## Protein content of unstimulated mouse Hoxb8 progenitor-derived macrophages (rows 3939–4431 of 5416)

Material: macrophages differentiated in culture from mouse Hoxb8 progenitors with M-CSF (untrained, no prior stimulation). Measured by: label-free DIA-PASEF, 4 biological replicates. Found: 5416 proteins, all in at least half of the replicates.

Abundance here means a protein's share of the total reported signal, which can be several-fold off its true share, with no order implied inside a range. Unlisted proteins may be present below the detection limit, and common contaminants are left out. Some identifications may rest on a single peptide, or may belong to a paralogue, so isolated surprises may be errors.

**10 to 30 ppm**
Aaas (Aladin); Abca1 (Phospholipid-transporting ATPase ABCA1); Abca3 (Phospholipid-transporting ATPase ABCA3); Abcb1b (ATP-dependent translocase ABCB1); Abcc1 (Multidrug resistance-associated protein 1); Abi3 (ABI gene family member 3); Abitram (Protein Abitram); Acss2 (Acetyl-coenzyme A synthetase, cytoplasmic); Ada (Adenosine deaminase); Adap2 (Arf-GAP with dual PH domain-containing protein 2); Adck1 (AarF domain-containing protein kinase 1); Ado (2-aminoethanethiol dioxygenase); Adpgk (ADP-dependent glucokinase).
Akap1 (A-kinase anchor protein 1, mitochondrial); Alad (Delta-aminolevulinic acid dehydratase); Aldh7a1 (Alpha-aminoadipic semialdehyde dehydrogenase); Ampd2 (AMP deaminase 2); Anapc5 (Anaphase-promoting complex subunit 5); Anapc7 (Anaphase-promoting complex subunit 7); Ankhd1; Ano6 (Anoctamin-6); Ap1g2 (AP-1 complex subunit gamma-like 2); Araf (Serine/threonine-protein kinase A-Raf); Arf3 (ADP-ribosylation factor 3); Arhgap9; Arhgef10l (Rho guanine nucleotide exchange factor 10-like protein).
Arid1b (AT-rich interactive domain-containing protein 1B); Arpc1a (Actin-related protein 2/3 complex subunit 1A); Arpin (Arpin); Arpp19 (cAMP-regulated phosphoprotein 19); Arsa (Arylsulfatase A); Arsk (Arylsulfatase K); Asrgl1 (Isoaspartyl peptidase/L-asparaginase); Atp2b2 (Plasma membrane calcium-transporting ATPase 2); Atp6v1b1 (V-type proton ATPase subunit B, kidney isoform); Atp8a1 (Phospholipid-transporting ATPase IA); Atp9b (Probable phospholipid-transporting ATPase IIB); Atpaf1 (ATP synthase mitochondrial F1 complex assembly factor 1); Atxn1 (Ataxin-1).
Atxn3 (Ataxin-3); Aurkaip1 (Small ribosomal subunit protein mS38); B3gat3 (Galactosylgalactosylxylosylprotein 3-beta-glucuronosyltransferase 3); B3glct (Beta-1,3-glucosyltransferase); Bag4 (BAG family molecular chaperone regulator 4); Bcl10 (B-cell lymphoma/leukemia 10); Bcl2l1 (Bcl-2-like protein 1); Bid (BH3-interacting domain death agonist); Bles03 (UPF0696 protein C11orf68 homolog); Bloc1s4 (Biogenesis of lysosome-related organelles complex 1 subunit 4); Bnip2 (BCL2/adenovirus E1B 19 kDa protein-interacting protein 2); Brd8 (Bromodomain-containing protein 8); Brpf1 (Peregrin).
Bsdc1 (BSD domain-containing protein 1); Btbd10 (BTB/POZ domain-containing protein 10); C2cd2l (Phospholipid transfer protein C2CD2L); Ca13 (Carbonic anhydrase 13); Camkk2 (Calcium/calmodulin-dependent protein kinase kinase 2); Camlg (Guided entry of tail-anchored proteins factor CAMLG); Capn7 (Calpain-7); Casc3 (Protein CASC3); Casp6 (Caspase-6); Cav2 (Caveolin-2); Cbll1 (E3 ubiquitin-protein ligase Hakai); Cbwd1; Ccl4 (C-C motif chemokine 4).
Ccnd1 (G1/S-specific cyclin-D1); Ccnh (Cyclin-H); Ccnt1 (Cyclin-T1); Cd72 (B-cell differentiation antigen CD72); Cdc26 (Anaphase-promoting complex subunit CDC26); Cdc27 (Cell division cycle protein 27 homolog); Cdk11b (Cyclin-dependent kinase 11B); Cdk12 (Cyclin-dependent kinase 12); Cdk17 (Cyclin-dependent kinase 17); Cdk2 (Cyclin-dependent kinase 2); Cdkal1 (Threonylcarbamoyladenosine tRNA methylthiotransferase); Cdkn2c (Cyclin-dependent kinase 4 inhibitor C); Cemip2 (Cell surface hyaluronidase).
Cep128 (Centrosomal protein of 128 kDa); Cep131 (Centrosomal protein of 131 kDa); Cfl2 (Cofilin-2); Cgas (Cyclic GMP-AMP synthase); Chaf1a (Chromatin assembly factor 1 subunit A); Chchd1 (Small ribosomal subunit protein mS37); Chd8 (Chromodomain-helicase-DNA-binding protein 8); Chrac1 (Chromatin accessibility complex protein 1); Ciao2b (Cytosolic iron-sulfur assembly component 2B); Cic (Protein capicua homolog); Clpb (Mitochondrial disaggregase); Cmtr1 (Cap-specific mRNA (nucleoside-2'-O-)-methyltransferase 1); Cnot9 (CCR4-NOT transcription complex subunit 9).
Col18a1 (Collagen alpha-1(XVIII) chain); Coq9 (Ubiquinone biosynthesis protein COQ9, mitochondrial); Cpeb4 (Cytoplasmic polyadenylation element-binding protein 4); Creb5 (Cyclic AMP-responsive element-binding protein 5); Crebrf (CREB3 regulatory factor); Crlf3 (Cytokine receptor-like factor 3); Crtc2 (CREB-regulated transcription coactivator 2); Cryzl2 (Quinone oxidoreductase-like protein 2); Ctdp1 (RNA polymerase II subunit A C-terminal domain phosphatase); Cwc15 (Spliceosome-associated protein CWC15 homolog); Cybc1 (Cytochrome b-245 chaperone 1); Cyp1a2 (Cytochrome P450 1A2); Daglb (Diacylglycerol lipase-beta).
Dap (Death-associated protein 1); Dars2 (Aspartate--tRNA ligase, mitochondrial); Dbr1 (Lariat debranching enzyme); Dcakd (Dephospho-CoA kinase domain-containing protein); Dcp1a (mRNA-decapping enzyme 1A); Dda1 (DET1- and DDB1-associated protein 1); Ddhd2 (Triacylglycerol hydrolase DDHD2); Ddx19b; Ddx50 (ATP-dependent RNA helicase DDX50); Ddx56 (Probable ATP-dependent RNA helicase DDX56); Dennd4b (DENN domain-containing protein 4B); Dgke (Diacylglycerol kinase epsilon); Dhx30 (ATP-dependent RNA helicase DHX30).
Dhx37; Dhx58 (ATP-dependent RNA helicase DHX58); Dhx8 (ATP-dependent RNA helicase DHX8); Dlgap5 (Disks large-associated protein 5); Dnajb1 (DnaJ homolog subfamily B member 1); Dnajc25 (DnaJ homolog subfamily C member 25); Dnttip1 (Deoxynucleotidyltransferase terminal-interacting protein 1); Dpp9 (Dipeptidyl peptidase 9); Dtd1 (D-aminoacyl-tRNA deacylase 1); Dynlt1 (Dynein light chain Tctex-type 1); Edem3 (ER degradation-enhancing alpha-mannosidase-like protein 3); Efcab14 (EF-hand calcium-binding domain-containing protein 14); Eif1a (Eukaryotic translation initiation factor 1A).
Eif2b4 (Translation initiation factor eIF2B subunit delta); Endog (Endonuclease G, mitochondrial); Enpp1 (Ectonucleotide pyrophosphatase/phosphodiesterase family member 1); Erc1 (ELKS/Rab6-interacting/CAST family member 1); Ern1 (Serine/threonine-protein kinase/endoribonuclease IRE1); Ero1b (ERO1-like protein beta); Esf1 (ESF1 homolog); Exosc1 (Exosome complex component CSL4); Exosc4 (Exosome complex component RRP41); Extl2 (Exostosin-like 2); Fabp3 (Fatty acid-binding protein, heart); Fahd2a (Oxaloacetate tautomerase Fahd2a, mitochondrial); Faim (Fas apoptotic inhibitory molecule 1).
Fam114a1 (Protein Noxp20); Fam20c (Extracellular serine/threonine protein kinase FAM20C); Fam3a (Protein FAM3A); Fam98c; Fbxo28 (F-box only protein 28); Fbxo38 (F-box only protein 38); Fbxo6 (F-box only protein 6); Fcf1 (rRNA-processing protein FCF1 homolog); Fcho1 (F-BAR domain only protein 1); Fiz1 (Flt3-interacting zinc finger protein 1); Fkbp11 (Peptidyl-prolyl cis-trans isomerase FKBP11); Flcn (Folliculin); Fn3krp (Ketosamine-3-kinase).
Foxk1 (Forkhead box protein K1); Fryl; Furin (Furin); Fxn (Frataxin, mitochondrial); Fyco1 (FYVE and coiled-coil domain-containing protein 1); Gab2 (GRB2-associated-binding protein 2); Gatad2b (Transcriptional repressor p66-beta); Gatm (Glycine amidinotransferase, mitochondrial); Gde1 (Glycerophosphodiester phosphodiesterase 1); Ggct (Gamma-glutamylcyclotransferase); Gid4 (Glucose-induced degradation protein 4 homolog); Gna12 (Guanine nucleotide-binding protein subunit alpha-12); Gne (Bifunctional UDP-N-acetylglucosamine 2-epimerase/N-acetylmannosamine kinase).
Gnl2 (Nucleolar GTP-binding protein 2); Gnpda2 (Glucosamine-6-phosphate deaminase 2); Gnptab (N-acetylglucosamine-1-phosphotransferase subunits alpha/beta); Gnptg (N-acetylglucosamine-1-phosphotransferase subunit gamma); Gpkow (G-patch domain and KOW motifs-containing protein); Grik2 (Glutamate receptor ionotropic, kainate 2); Gtf3c5 (General transcription factor 3C polypeptide 5); Gtpbp1 (GTP-binding protein 1); Gtpbp8 (GTP-binding protein 8); Guk1 (Guanylate kinase); H2-T23 (H-2 class I histocompatibility antigen, D-37 alpha chain); Heatr1; Heatr3 (HEAT repeat-containing protein 3).
Heatr5a (HEAT repeat-containing protein 5A); Hfe (Hereditary hemochromatosis protein homolog); Hint3 (Adenosine 5'-monophosphoramidase HINT3); Hira (Protein HIRA); Hmg20a (High mobility group protein 20A); Hnrnph3; Hps3 (BLOC-2 complex member HPS3); Htt (Huntingtin); Iba57 (Iron-sulfur cluster assembly factor IBA57, mitochondrial); Ifi35 (Interferon-induced 35 kDa protein homolog); Ifitm3 (Interferon-induced transmembrane protein 3); Igfbp2 (Insulin-like growth factor-binding protein 2); Il1rap (Interleukin-1 receptor accessory protein).
Impa2 (Inositol monophosphatase 2); Ing5 (Inhibitor of growth protein 5); Ino80 (Chromatin-remodeling ATPase INO80); Insr (Insulin receptor); Ints6 (Integrator complex subunit 6); Iqsec1 (IQ motif and SEC7 domain-containing protein 1); Iqsec2 (IQ motif and SEC7 domain-containing protein 2); Ireb2 (Iron-responsive element-binding protein 2); Irf2bpl (Probable E3 ubiquitin-protein ligase IRF2BPL); Irgm2 (Immunity-related GTPase family M protein 2); Itch (E3 ubiquitin-protein ligase Itchy); Ivns1abp (Influenza virus NS1A-binding protein homolog); Junb (Transcription factor JunB).
Katna1 (Katanin p60 ATPase-containing subunit A1); Kdm1a (Lysine-specific histone demethylase 1A); Kdm2a (Lysine-specific demethylase 2A); Kdm3b (Lysine-specific demethylase 3B); Keap1 (Kelch-like ECH-associated protein 1); Klhl8 (Kelch-like protein 8); Knop1 (Lysine-rich nucleolar protein 1); Krit1 (Krev interaction trapped protein 1); Kti12 (Protein KTI12 homolog); Lancl1 (Glutathione S-transferase LANCL1); Lars2 (Probable leucine--tRNA ligase, mitochondrial); Lcmt1; Llph (Protein LLP homolog).
Lmf2 (Lipase maturation factor 2); Lsg1 (Large subunit GTPase 1 homolog); Lsm14a (Protein LSM14 homolog A); Lyst (Lysosomal-trafficking regulator); Magt1 (Dolichyl-diphosphooligosaccharide--protein glycosyltransferase subunit MAGT1); Malt1 (Mucosa-associated lymphoid tissue lymphoma translocation protein 1 homolog); Man1a2 (Mannosyl-oligosaccharide 1,2-alpha-mannosidase IB); Map2k5 (Dual specificity mitogen-activated protein kinase kinase 5); Map3k20 (Mitogen-activated protein kinase kinase kinase 20); Map3k3 (Mitogen-activated protein kinase kinase kinase 3); Map3k7 (Mitogen-activated protein kinase kinase kinase 7); Map4k3 (Mitogen-activated protein kinase kinase kinase kinase 3); Mapk13 (Mitogen-activated protein kinase 13).
Mapk7 (Mitogen-activated protein kinase 7); Mbd3 (Methyl-CpG-binding domain protein 3); Mcat (Malonyl-CoA-acyl carrier protein transacylase, mitochondrial); Mcl1 (Induced myeloid leukemia cell differentiation protein Mcl-1 homolog); Mcm3ap (Germinal-center associated nuclear protein); Mcmbp (Mini-chromosome maintenance complex-binding protein); Mcur1 (Mitochondrial calcium uniporter regulator 1); Meak7 (MTOR-associated protein MEAK7); Med21 (Mediator of RNA polymerase II transcription subunit 21); Med23 (Mediator of RNA polymerase II transcription subunit 23); Med25 (Mediator of RNA polymerase II transcription subunit 25); Mff (Mitochondrial fission factor); Mib1 (E3 ubiquitin-protein ligase MIB1).
Micu1 (Calcium uptake protein 1, mitochondrial); Mipep (Mitochondrial intermediate peptidase); Mkrn2 (E3 ubiquitin-protein ligase makorin-2); Mon2 (Protein MON2 homolog); Morf4l1 (Mortality factor 4-like protein 1); Mre11 (Double-strand break repair protein MRE11); Mrpl17 (Large ribosomal subunit protein bL17m); Mrps11 (Small ribosomal subunit protein uS11m); Mrps14 (Small ribosomal subunit protein uS14m); Mrps28 (Small ribosomal subunit protein bS1m); Msh2 (DNA mismatch repair protein Msh2); Msi2 (RNA-binding protein Musashi homolog 2); Msmo1 (Methylsterol monooxygenase 1).
Mta3 (Metastasis-associated protein MTA3); Mtmr12 (Myotubularin-related protein 12); Mtor (Serine/threonine-protein kinase mTOR); Mtx1 (Metaxin-1); Mycbp2 (E3 ubiquitin-protein ligase MYCBP2); Myh10 (Myosin-10); Naa10 (N-alpha-acetyltransferase 10); Naa12; Naa40 (N-alpha-acetyltransferase 40); Nabp2 (SOSS complex subunit B1); Nadk (NAD kinase); Nadk2 (NAD kinase 2, mitochondrial); Nanp (N-acylneuraminate-9-phosphatase).
Nat2 (Arylamine N-acetyltransferase 2); Natd1 (Protein NATD1); Nbas; Nbeal2 (Neurobeachin-like protein 2); Ncaph (Condensin complex subunit 2); Ndufaf4 (NADH dehydrogenase [ubiquinone] 1 alpha subcomplex assembly factor 4); Nfatc1 (Nuclear factor of activated T-cells, cytoplasmic 1); Nfyc (Nuclear transcription factor Y subunit gamma); Nle1 (Notchless protein homolog 1); Nmes1 (Normal mucosa of esophagus-specific gene 1 protein); Nob1 (RNA-binding protein NOB1); Noc3l (Nucleolar complex protein 3 homolog); Nol6 (Nucleolar protein 6).
Npl (N-acetylneuraminate lyase); Nr2c2ap (Nuclear receptor 2C2-associated protein); Nrf1 (Nuclear respiratory factor 1); Nsd3 (Histone-lysine N-methyltransferase NSD3); Nt5dc1 (5'-nucleotidase domain-containing protein 1); Nudcd1 (NudC domain-containing protein 1); Nudt7 (Peroxisomal coenzyme A diphosphatase NUDT7); Nuf2 (Kinetochore protein Nuf2); Nup160 (Nuclear pore complex protein Nup160); Oas1a (2'-5'-oligoadenylate synthase 1A); Oas3 (2'-5'-oligoadenylate synthase 3); Ocrl (Inositol polyphosphate 5-phosphatase OCRL); Pabpc6.
Pag1 (Phosphoprotein associated with glycosphingolipid-enriched microdomains 1); Pan3 (PAN2-PAN3 deadenylation complex subunit Pan3); Pank4 (4'-phosphopantetheine phosphatase); Papola (Poly(A) polymerase alpha); Papss2 (Bifunctional 3'-phosphoadenosine 5'-phosphosulfate synthase 2); Parg (Poly(ADP-ribose) glycohydrolase); Parp12 (Protein mono-ADP-ribosyltransferase PARP12); Parvb (Beta-parvin); Pcnt (Pericentrin); Pdcl (Phosducin-like protein); Pdk3 ([Pyruvate dehydrogenase (acetyl-transferring)] kinase isozyme 3, mitochondrial); Pdzd8 (PDZ domain-containing protein 8); Pex5 (Peroxisomal targeting signal 1 receptor).
Pgpep1 (Pyroglutamyl-peptidase 1); Phf14 (PHD finger protein 14); Phip (PH-interacting protein); Phka1 (Phosphorylase b kinase regulatory subunit alpha, skeletal muscle isoform); Phkb (Phosphorylase b kinase regulatory subunit beta); Pigs (GPI-anchor transamidase component PIGS); Pip5k1a (Phosphatidylinositol 4-phosphate 5-kinase type-1 alpha); Pld2 (Phospholipase D2); Pls1 (Plastin-1); Plxdc1 (Plexin domain-containing protein 1); Pmm1 (Phosphomannomutase 1); Pnkp (Bifunctional polynucleotide phosphatase/kinase); Pnpla7 (Patatin-like phospholipase domain-containing protein 7).
Polr2j (DNA-directed RNA polymerase II subunit RPB11); Postn (Periostin); Ppfia1; Ppfibp1 (Liprin-beta-1); Ppic (Peptidyl-prolyl cis-trans isomerase C); Ppip5k2 (Inositol hexakisphosphate and diphosphoinositol-pentakisphosphate kinase 2); Ppm1f (Protein phosphatase 1F); Pram1 (PML-RARA-regulated adapter molecule 1); Prkci (Protein kinase C iota type); Psmg2 (Proteasome assembly chaperone 2); Psmg3 (Proteasome assembly chaperone 3); Ptcd2 (Pentatricopeptide repeat-containing protein 2, mitochondrial); Ptpn18 (Tyrosine-protein phosphatase non-receptor type 18).
Ptpn2 (Tyrosine-protein phosphatase non-receptor type 2); Ptpn9 (Tyrosine-protein phosphatase non-receptor type 9); Pus1 (Pseudouridylate synthase 1 homolog); Pwp2 (Periodic tryptophan protein 2 homolog); Pxk (PX domain-containing protein kinase-like protein); R3hdm1; Rab13 (Ras-related protein Rab-13); Rab27a (Ras-related protein Rab-27A); Rab34 (Ras-related protein Rab-34); Rabl6 (Rab-like protein 6); Rb1cc1 (RB1-inducible coiled-coil protein 1); Rbbp5 (Retinoblastoma-binding protein 5); Rbm33 (RNA-binding protein 33).
Rbm6; Rbmx (RNA-binding motif protein, X chromosome); Rbsn (Rabenosyn-5); Rcn1 (Reticulocalbin-1); Rcor3 (REST corepressor 3); Rcsd1 (CapZ-interacting protein); Rel (Proto-oncogene c-Rel); Retreg1 (Reticulophagy regulator 1); Rexo4 (RNA exonuclease 4); Rfx1 (MHC class II regulatory factor RFX1); Rhoj (Rho-related GTP-binding protein RhoJ); Rif1 (Telomere-associated protein RIF1); Ripk2 (Receptor-interacting serine/threonine-protein kinase 2).
Rnaseh2b (Ribonuclease H2 subunit B); Rnf128 (E3 ubiquitin-protein ligase RNF128); Rnf2 (E3 ubiquitin-protein ligase RING2); Rnf20 (E3 ubiquitin-protein ligase BRE1A); Rps6ka5 (Ribosomal protein S6 kinase alpha-5); Rps6kc1 (Ribosomal protein S6 kinase delta-1); Rrp8 (Ribosomal RNA-processing protein 8); Rsrc1 (Serine/Arginine-related protein 53); Samsn1 (SAM domain-containing protein SAMSN-1); Scamp5 (Secretory carrier-associated membrane protein 5); Scrib (Protein scribble homolog); Sec16a (Protein transport protein Sec16A); Selenot (Thioredoxin reductase-like selenoprotein T).
Serpinb3b; Sestd1 (SEC14 domain and spectrin repeat-containing protein 1); Sgf29 (SAGA-associated factor 29); Sgk3 (Serine/threonine-protein kinase Sgk3); Shoc2 (Leucine-rich repeat protein SHOC-2); Sin3b (Paired amphipathic helix protein Sin3b); Sirt5 (NAD-dependent protein deacylase sirtuin-5, mitochondrial); Slc25a20 (Mitochondrial carnitine/acylcarnitine carrier protein); Slc30a5 (Proton-coupled zinc antiporter SLC30A5); Slc30a9 (Proton-coupled zinc antiporter SLC30A9, mitochondrial); Slc35b2 (Adenosine 3'-phospho 5'-phosphosulfate transporter 1); Slc39a6 (Zinc transporter ZIP6); Slc4a1ap.
Slc7a8 (Large neutral amino acids transporter small subunit 2); Slc9a1 (Sodium/hydrogen exchanger 1); Slfn2 (Schlafen family member 2); Slfn5 (Schlafen family member 5); Slu7 (Pre-mRNA-splicing factor SLU7); Smad4 (Mothers against decapentaplegic homolog 4); Smg1 (Serine/threonine-protein kinase SMG1); Snip1 (Smad nuclear-interacting protein 1); Snx10 (Sorting nexin-10); Snx13 (Sorting nexin-13); Soga1; Sp140; Sp3 (Transcription factor Sp3).
Spata5; Spg11 (Spatacsin); Sptb (Spectrin beta chain, erythrocytic); Srek1 (Splicing regulatory glutamine/lysine-rich protein 1); Stag1 (Cohesin subunit SA-1); Stard4 (StAR-related lipid transfer protein 4); Stat5a (Signal transducer and activator of transcription 5A); Stau1 (Double-stranded RNA-binding protein Staufen homolog 1); Sting1 (Stimulator of interferon genes protein); Stx11 (Syntaxin-11); Stxbp1 (Syntaxin-binding protein 1); Supv3l1 (ATP-dependent RNA helicase SUPV3L1, mitochondrial); Syn1 (Synapsin-1).
Tab1 (TGF-beta-activated kinase 1 and MAP3K7-binding protein 1); Taf9 (Transcription initiation factor TFIID subunit 9); Tank (TRAF family member-associated NF-kappa-B activator); Tapt1 (Transmembrane anterior posterior transformation protein 1); Tbc1d24 (TBC1 domain family member 24); Tbl1x (F-box-like/WD repeat-containing protein TBL1X); Terf2 (Telomeric repeat-binding factor 2); Thoc6 (THO complex subunit 6 homolog); Tigar (Fructose-2,6-bisphosphatase TIGAR); Timm17b (Mitochondrial import inner membrane translocase subunit Tim17-B); Timm21 (Mitochondrial import inner membrane translocase subunit Tim21); Tlr8 (Toll-like receptor 8); Tm7sf2 (Delta(14)-sterol reductase TM7SF2).
Tmcc1 (Transmembrane and coiled-coil domains protein 1); Tmcc3 (Transmembrane and coiled-coil domain protein 3); Tmed2 (Transmembrane emp24 domain-containing protein 2); Tmem192 (Transmembrane protein 192); Tmem263 (Transmembrane protein 263); Tnfrsf1b (Tumor necrosis factor receptor superfamily member 1B); Tor3a (Torsin-3A); Tpm2 (Tropomyosin beta chain); Trappc10 (Trafficking protein particle complex subunit 10); Trappc3 (Trafficking protein particle complex subunit 3); Trappc9 (Trafficking protein particle complex subunit 9); Trim56 (E3 ubiquitin-protein ligase TRIM56); Triobp (TRIO and F-actin-binding protein).
Trir (Telomerase RNA component interacting RNase); Ttc27 (Tetratricopeptide repeat protein 27); Ttc9c (Tetratricopeptide repeat protein 9C); Ttf2 (Transcription termination factor 2); Tubgcp3 (Gamma-tubulin complex component 3); Txndc11 (Thioredoxin domain-containing protein 11); Uap1 (UDP-N-acetylhexosamine pyrophosphorylase); Ubac1 (Ubiquitin-associated domain-containing protein 1); Ubap2 (Ubiquitin-associated protein 2); Ube2f (NEDD8-conjugating enzyme UBE2F); Ube2j1 (Ubiquitin-conjugating enzyme E2 J1); Ube2o ((E3-independent) E2 ubiquitin-conjugating enzyme UBE2O); Ube4b (Ubiquitin conjugation factor E4 B).
Ubn2 (Ubinuclein-2); Ubr3 (E3 ubiquitin-protein ligase UBR3); Ubr7 (Putative E3 ubiquitin-protein ligase UBR7); Ubtd1 (Ubiquitin domain-containing protein 1); Uck2 (Uridine-cytidine kinase 2); Uckl1 (Uridine-cytidine kinase-like 1); Usf1 (Upstream stimulatory factor 1); Usf2 (Upstream stimulatory factor 2); Usp10 (Ubiquitin carboxyl-terminal hydrolase 10); Usp16 (Ubiquitin carboxyl-terminal hydrolase 16); Usp19 (Ubiquitin carboxyl-terminal hydrolase 19); Usp48 (Ubiquitin carboxyl-terminal hydrolase 48); Utp11 (Probable U3 small nucleolar RNA-associated protein 11).
Utp23 (rRNA-processing protein UTP23 homolog); Uxs1 (UDP-glucuronic acid decarboxylase 1); Vezf1; Vezt (Vezatin); Vps72 (Vacuolar protein sorting-associated protein 72 homolog); Vps8 (Vacuolar protein sorting-associated protein 8 homolog); Wdfy3 (WD repeat and FYVE domain-containing protein 3); Wdr45b (WD repeat domain phosphoinositide-interacting protein 3); Wdr46 (WD repeat-containing protein 46); Wdr75 (WD repeat-containing protein 75); Wfs1 (Wolframin); Xiap (E3 ubiquitin-protein ligase XIAP); Xpot (Exportin-T).
Yif1b (Protein YIF1B); Ypel5 (Protein yippee-like 5); Ythdc1 (YTH domain-containing protein 1); Zbtb11 (Zinc finger and BTB domain-containing protein 11); Zbtb21; Zbtb38; Zc3hc1 (Zinc finger C3HC-type protein 1); Zfyve26 (Zinc finger FYVE domain-containing protein 26); Zmynd8; Znf281 (Zinc finger protein 281); Znrd2 (Protein ZNRD2); Znrf2 (E3 ubiquitin-protein ligase ZNRF2).